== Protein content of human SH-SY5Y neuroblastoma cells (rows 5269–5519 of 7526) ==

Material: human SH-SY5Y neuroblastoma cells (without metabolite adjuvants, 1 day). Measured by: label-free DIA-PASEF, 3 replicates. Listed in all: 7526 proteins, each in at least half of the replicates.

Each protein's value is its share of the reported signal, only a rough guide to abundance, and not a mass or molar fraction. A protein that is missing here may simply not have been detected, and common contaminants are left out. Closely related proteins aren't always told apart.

NISCH (Nischarin): 14 ppm; ZC3H6 (Zinc finger CCCH domain-containing protein 6): 14 ppm; TXNDC9 (Thioredoxin domain-containing protein 9): 14 ppm; TYW1 (S-adenosyl-L-methionine-dependent tRNA 4-demethylwyosine synthase TYW1): 14 ppm; DENND4A (C-myc promoter-binding protein): 14 ppm; TAF4 (Transcription initiation factor TFIID subunit 4): 14 ppm; LCMT2 (tRNA wybutosine-synthesizing protein 4): 14 ppm; TRIM13 (E3 ubiquitin-protein ligase TRIM13): 14 ppm; LRCH3 (DISP complex protein LRCH3): 14 ppm; PPP2R1B (Serine/threonine-protein phosphatase 2A 65 kDa regulatory subunit A beta isoform): 14 ppm; TRIP11 (Thyroid receptor-interacting protein 11): 14 ppm; RAB30 (Ras-related protein Rab-30): 14 ppm; FBLL1 (RNA 2'-O-methyltransferase FBLL1): 14 ppm; TRMT61B (tRNA (adenine(58)-N(1))-methyltransferase, mitochondrial): 14 ppm; GOLGA3 (Golgin subfamily A member 3): 14 ppm; RNPC3 (RNA-binding region-containing protein 3): 14 ppm; EML6 (Echinoderm microtubule-associated protein-like 6): 14 ppm; CAPN7 (Calpain-7): 14 ppm; CCDC85C (Coiled-coil domain-containing protein 85C): 14 ppm; GTF2H1 (General transcription factor IIH subunit 1): 14 ppm; DOCK11 (Dedicator of cytokinesis protein 11): 14 ppm; KIF14 (Kinesin-like protein KIF14): 14 ppm; GCAT (2-amino-3-ketobutyrate coenzyme A ligase, mitochondrial): 14 ppm; NLGN1 (Neuroligin-1): 14 ppm; HACE1 (E3 ubiquitin-protein ligase HACE1): 14 ppm; IFT74 (Intraflagellar transport protein 74 homolog): 14 ppm; STK11IP (Serine/threonine-protein kinase 11-interacting protein): 14 ppm; SFT2D3 (Vesicle transport protein SFT2C): 14 ppm.
ZFYVE19 (Abscission/NoCut checkpoint regulator): 14 ppm; WDR20 (WD repeat-containing protein 20): 14 ppm; PHF21A (PHD finger protein 21A): 14 ppm; GPN1 (GPN-loop GTPase 1): 14 ppm; PI4KB (Phosphatidylinositol 4-kinase beta): 14 ppm; PTRH1 (Peptidyl-tRNA hydrolase): 14 ppm; IFT88 (Intraflagellar transport protein 88 homolog): 14 ppm; LIG4 (DNA ligase 4): 14 ppm; CPAP (Centrosomal P4.1-associated protein): 14 ppm; PNMA1 (Paraneoplastic antigen Ma1): 14 ppm; PLCD4 (1-phosphatidylinositol 4,5-bisphosphate phosphodiesterase delta-4): 14 ppm; FBXL20 (F-box/LRR-repeat protein 20): 14 ppm; TSC2 (Tuberin): 14 ppm; WDR47 (WD repeat-containing protein 47): 14 ppm; WDR73 (Integrator complex assembly factor WDR73): 14 ppm; PLEKHO1 (Pleckstrin homology domain-containing family O member 1): 14 ppm; HEXIM1 (Protein HEXIM1): 14 ppm; WRN (Bifunctional 3'-5' exonuclease/ATP-dependent helicase WRN): 14 ppm; RNF31 (E3 ubiquitin-protein ligase RNF31): 14 ppm; BRCA1 (Breast cancer type 1 susceptibility protein): 14 ppm; CAMKK2 (Calcium/calmodulin-dependent protein kinase kinase 2): 14 ppm; NFATC2IP (NFATC2-interacting protein): 14 ppm; SLC44A1 (Choline transporter-like protein 1): 14 ppm; MANEA (Glycoprotein endo-alpha-1,2-mannosidase): 14 ppm; PLEKHJ1 (Pleckstrin homology domain-containing family J member 1): 14 ppm; MED30 (Mediator of RNA polymerase II transcription subunit 30): 14 ppm; CDC42EP3 (Cdc42 effector protein 3): 14 ppm; EXO1 (Exonuclease 1): 14 ppm.
MTFR1 (Mitochondrial fission regulator 1): 14 ppm; TLCD3A (TLC domain-containing protein 3A): 14 ppm; CDC45 (Cell division control protein 45 homolog): 14 ppm; PPP1R9A (Neurabin-1): 14 ppm; SUPT3H (Transcription initiation protein SPT3 homolog): 14 ppm; PIAS2 (E3 SUMO-protein ligase PIAS2): 14 ppm; ZSWIM8 (Zinc finger SWIM domain-containing protein 8): 14 ppm; POP5 (Ribonuclease P/MRP protein subunit POP5): 14 ppm; GTF2H3 (General transcription factor IIH subunit 3): 14 ppm; NUF2 (Kinetochore protein Nuf2): 14 ppm; PPFIA3 (Liprin-alpha-3): 14 ppm; TOM1L2 (TOM1-like protein 2): 14 ppm; KALRN (Kalirin): 14 ppm; CHUK (Inhibitor of nuclear factor kappa-B kinase subunit alpha): 14 ppm; TMBIM6 (Bax inhibitor 1): 14 ppm; ACTR6 (Actin-related protein 6): 14 ppm; HOMER1 (Homer protein homolog 1): 14 ppm; ECD (Protein ecdysoneless homolog): 14 ppm; PAM (Peptidyl-glycine alpha-amidating monooxygenase): 13 ppm; AACS (Acetoacetyl-CoA synthetase): 13 ppm; GMEB2 (Glucocorticoid modulatory element-binding protein 2): 13 ppm; ZC3H8 (Zinc finger CCCH domain-containing protein 8): 13 ppm; DPYD (Dihydropyrimidine dehydrogenase [NADP(+)]): 13 ppm; KAT8 (Histone acetyltransferase KAT8): 13 ppm; PTPRE (Receptor-type tyrosine-protein phosphatase epsilon): 13 ppm; EPHA2 (Ephrin type-A receptor 2): 13 ppm; SP2 (Transcription factor Sp2): 13 ppm; DMTN (Dematin): 13 ppm.
GAB1 (GRB2-associated-binding protein 1): 13 ppm; SFXN4 (Sideroflexin-4): 13 ppm; ARFGEF1 (Brefeldin A-inhibited guanine nucleotide-exchange protein 1): 13 ppm; RBFA (Putative ribosome-binding factor A, mitochondrial): 13 ppm; SLMAP (Sarcolemmal membrane-associated protein): 13 ppm; CHMP2B (Charged multivesicular body protein 2b): 13 ppm; RCE1 (CAAX prenyl protease 2): 13 ppm; TRAPPC13 (Trafficking protein particle complex subunit 13): 13 ppm; CLYBL (Citramalyl-CoA lyase, mitochondrial): 13 ppm; LPCAT4 (Lysophospholipid acyltransferase LPCAT4): 13 ppm; DENND10 (DENN domain-containing protein 10): 13 ppm; CDR2L (Cerebellar degeneration-related protein 2-like): 13 ppm; KANSL3 (KAT8 regulatory NSL complex subunit 3): 13 ppm; METTL15 (12S rRNA N(4)-cytidine methyltransferase METTL15): 13 ppm; HSF2 (Heat shock factor protein 2): 13 ppm; KDM4B (Lysine-specific demethylase 4B): 13 ppm; MTMR1 (Phosphatidylinositol-3-phosphate phosphatase MTMR1): 13 ppm; HGSNAT (Heparan-alpha-glucosaminide N-acetyltransferase): 13 ppm; BLOC1S3 (Biogenesis of lysosome-related organelles complex 1 subunit 3): 13 ppm; FGFR1OP2 (FGFR1 oncogene partner 2): 13 ppm; WNK4 (Serine/threonine-protein kinase WNK4): 13 ppm; MEF2D (Myocyte-specific enhancer factor 2D): 13 ppm; BLOC1S5 (Biogenesis of lysosome-related organelles complex 1 subunit 5): 13 ppm; HAUS8 (HAUS augmin-like complex subunit 8): 13 ppm; NR2F2 (COUP transcription factor 2): 13 ppm; TECPR2 (Tectonin beta-propeller repeat-containing protein 2): 13 ppm; VEZT (Vezatin): 13 ppm; PKD2 (Polycystin-2): 13 ppm.
PANK1 (Pantothenate kinase 1): 13 ppm; CPE (Carboxypeptidase E): 13 ppm; DTNBP1 (Dysbindin): 13 ppm; WARS2 (Tryptophan--tRNA ligase, mitochondrial): 13 ppm; FRYL (Protein furry homolog-like): 13 ppm; IFT46 (Intraflagellar transport protein 46 homolog): 13 ppm; BRIP1 (Fanconi anemia group J protein): 13 ppm; KIF15 (Kinesin-like protein KIF15): 13 ppm; STK10 (Serine/threonine-protein kinase 10): 13 ppm; FAHD2A (Oxaloacetate tautomerase FAHD2A, mitochondrial): 13 ppm; IP6K1 (Inositol hexakisphosphate kinase 1): 13 ppm; MARS2 (Methionine--tRNA ligase, mitochondrial): 13 ppm; ANO10 (Anoctamin-10): 13 ppm; BANP (Protein BANP): 13 ppm; CHURC1 (Protein Churchill): 13 ppm; DUS2 (tRNA-dihydrouridine(20) synthase [NAD(P)+]-like): 13 ppm; FAM234A (Protein FAM234A): 13 ppm; FUT8 (Alpha-(1,6)-fucosyltransferase): 13 ppm; INTS6L (Integrator complex subunit 6-like): 13 ppm; SCAP (Sterol regulatory element-binding protein cleavage-activating protein): 13 ppm; AHNAK2 (Protein AHNAK2): 13 ppm; SIPA1L1 (Signal-induced proliferation-associated 1-like protein 1): 13 ppm; NSUN6 (tRNA (cytosine(72)-C(5))-methyltransferase NSUN6): 13 ppm; SINHCAF (SIN3-HDAC complex-associated factor): 13 ppm; D2HGDH (D-2-hydroxyglutarate dehydrogenase, mitochondrial): 13 ppm; KANSL1 (KAT8 regulatory NSL complex subunit 1): 13 ppm; HABP4 (Intracellular hyaluronan-binding protein 4): 13 ppm; ICE2 (Little elongation complex subunit 2): 13 ppm.
SHTN1 (Shootin-1): 13 ppm; MED24 (Mediator of RNA polymerase II transcription subunit 24): 13 ppm; SETD7 (Histone-lysine N-methyltransferase SETD7): 13 ppm; ATRN (Attractin): 13 ppm; PASK (PAS domain-containing serine/threonine-protein kinase): 13 ppm; LONP2 (Lon protease homolog 2, peroxisomal): 13 ppm; OTUD4 (OTU domain-containing protein 4): 13 ppm; KLHL7 (Kelch-like protein 7): 13 ppm; PTAR1 (Protein prenyltransferase alpha subunit repeat-containing protein 1): 13 ppm; NF1 (Neurofibromin): 13 ppm; CBLB (E3 ubiquitin-protein ligase CBL-B): 13 ppm; DPY19L4 (Probable C-mannosyltransferase DPY19L4): 13 ppm; TTC39C (Tetratricopeptide repeat protein 39C): 13 ppm; DCHS1 (Protocadherin-16): 13 ppm; SLC35B1 (Solute carrier family 35 member B1): 13 ppm; BAIAP2 (BAR/IMD domain-containing adapter protein 2): 13 ppm; UBE2J1 (Ubiquitin-conjugating enzyme E2 J1): 13 ppm; GEN1 (Flap endonuclease GEN homolog 1): 13 ppm; BUB1B (Mitotic checkpoint serine/threonine-protein kinase BUB1 beta): 13 ppm; TYW3 (tRNA wybutosine-synthesizing protein 3 homolog): 13 ppm; TADA1 (Transcriptional adapter 1): 13 ppm; GTPBP6 (Putative GTP-binding protein 6): 13 ppm; PCLAF (PCNA-associated factor): 13 ppm; BCAS3 (BCAS3 microtubule associated cell migration factor): 13 ppm; FBXO30 (F-box only protein 30): 13 ppm; ENGASE (Cytosolic endo-beta-N-acetylglucosaminidase): 13 ppm; ATG9A (Autophagy-related protein 9A): 13 ppm; GMNN (Geminin): 13 ppm.
RXRA (Retinoic acid receptor RXR-alpha): 13 ppm; PAN2 (PAN2-PAN3 deadenylation complex catalytic subunit PAN2): 13 ppm; CARD19 (Caspase recruitment domain-containing protein 19): 13 ppm; KIF3B (Kinesin-like protein KIF3B): 13 ppm; SNX7 (Sorting nexin-7): 13 ppm; NEK6 (Serine/threonine-protein kinase Nek6): 13 ppm; GCC1 (GRIP and coiled-coil domain-containing protein 1): 13 ppm; TOPBP1 (DNA topoisomerase 2-binding protein 1): 13 ppm; DAB2IP (Disabled homolog 2-interacting protein): 13 ppm; ANAPC16 (Anaphase-promoting complex subunit 16): 13 ppm; TAF1C (TATA box-binding protein-associated factor RNA polymerase I subunit C): 13 ppm; ZDHHC3 (Palmitoyltransferase ZDHHC3): 13 ppm; RNF14 (E3 ubiquitin-protein ligase RNF14): 13 ppm; MIA2 (Melanoma inhibitory activity protein 2): 13 ppm; SOS2 (Son of sevenless homolog 2): 13 ppm; TADA3 (Transcriptional adapter 3): 13 ppm; DCBLD2 (Discoidin, CUB and LCCL domain-containing protein 2): 13 ppm; CCP110 (Centriolar coiled-coil protein of 110 kDa): 13 ppm; ACYP2 (Acylphosphatase-2): 13 ppm; PHACTR4 (Phosphatase and actin regulator 4): 13 ppm; DACH1 (Dachshund homolog 1): 13 ppm; KDM5A (Lysine-specific demethylase 5A): 13 ppm; PAXIP1 (PAX-interacting protein 1): 13 ppm; TCF7L2 (Transcription factor 7-like 2): 13 ppm; QPCTL (Glutaminyl-peptide cyclotransferase-like protein): 13 ppm; TMEM126B (Complex I assembly factor TMEM126B, mitochondrial): 13 ppm; OSBPL2 (Oxysterol-binding protein-related protein 2): 13 ppm; COL1A1 (Collagen alpha-1(I) chain): 13 ppm.
GTF2H2 (General transcription factor IIH subunit 2): 13 ppm; MLST8 (Target of rapamycin complex subunit LST8): 13 ppm; B4GAT1 (Beta-1,4-glucuronyltransferase 1): 13 ppm; CHEK2 (Serine/threonine-protein kinase Chk2): 13 ppm; ZBTB33 (Transcriptional regulator Kaiso): 13 ppm; RSPRY1 (RING finger and SPRY domain-containing protein 1): 13 ppm; MAN1B1 (Endoplasmic reticulum mannosyl-oligosaccharide 1,2-alpha-mannosidase): 13 ppm; GPC1 (Glypican-1): 13 ppm; MANEAL (Glycoprotein endo-alpha-1,2-mannosidase-like protein): 13 ppm; NDRG4 (Protein NDRG4): 13 ppm; CRTC1 (CREB-regulated transcription coactivator 1): 13 ppm; IFT140 (Intraflagellar transport protein 140 homolog): 13 ppm; CEP250 (Centrosome-associated protein CEP250): 13 ppm; ZEB1 (Zinc finger E-box-binding homeobox 1): 13 ppm; EXTL3 (Exostosin-like 3): 13 ppm; STK32C (Serine/threonine-protein kinase 32C): 13 ppm; MON1A (Vacuolar fusion protein MON1 homolog A): 13 ppm; AMMECR1L (AMMECR1-like protein): 13 ppm; RECK (Reversion-inducing cysteine-rich protein with Kazal motifs): 13 ppm; KANSL2 (KAT8 regulatory NSL complex subunit 2): 13 ppm; FBXO28 (F-box only protein 28): 13 ppm; ZNF740 (Zinc finger protein 740): 13 ppm; INO80E (INO80 complex subunit E): 13 ppm; CREBBP (CREB-binding protein): 13 ppm; TMEM237 (Transmembrane protein 237): 13 ppm; SZRD1 (SUZ RNA-binding domain-containing): 13 ppm; RILPL1 (RILP-like protein 1): 13 ppm; MED26 (Mediator of RNA polymerase II transcription subunit 26): 13 ppm.
CNOT6L (CCR4-NOT transcription complex subunit 6-like): 12 ppm; TRPT1 (tRNA 2'-phosphotransferase 1): 12 ppm; CNNM3 (Metal transporter CNNM3): 12 ppm; KDM5D (Lysine-specific demethylase 5D): 12 ppm; SLC25A19 (Mitochondrial thiamine pyrophosphate carrier): 12 ppm; TEX2 (Testis-expressed protein 2): 12 ppm; B4GALNT1 (Beta-1,4 N-acetylgalactosaminyltransferase 1): 12 ppm; APOL2 (Apolipoprotein L2): 12 ppm; TDG (G/T mismatch-specific thymine DNA glycosylase): 12 ppm; TXNDC16 (Thioredoxin domain-containing protein 16): 12 ppm; TREX1 (Three-prime repair exonuclease 1): 12 ppm; SIN3B (Paired amphipathic helix protein Sin3b): 12 ppm; PARP4 (Protein mono-ADP-ribosyltransferase PARP4): 12 ppm; FBXO45 (F-box/SPRY domain-containing protein 1): 12 ppm; CAMK1D (Calcium/calmodulin-dependent protein kinase type 1D): 12 ppm; SERINC1 (Serine incorporator 1): 12 ppm; ZFAND1 (AN1-type zinc finger protein 1): 12 ppm; POMGNT1 (Protein O-linked-mannose beta-1,2-N-acetylglucosaminyltransferase 1): 12 ppm; GEMIN7 (Gem-associated protein 7): 12 ppm; LGALS8 (Galectin-8): 12 ppm; NR2F6 (Nuclear receptor subfamily 2 group F member 6): 12 ppm; INTS15 (Integrator complex subunit 15): 12 ppm; Q6ZMK1: 12 ppm; NUFIP1 (FMR1-interacting protein NUFIP1): 12 ppm; EPC2 (Enhancer of polycomb homolog 2): 12 ppm; RPS6KB2 (Ribosomal protein S6 kinase beta-2): 12 ppm; PFKFB2 (6-phosphofructo-2-kinase/fructose-2,6-bisphosphatase 2): 12 ppm.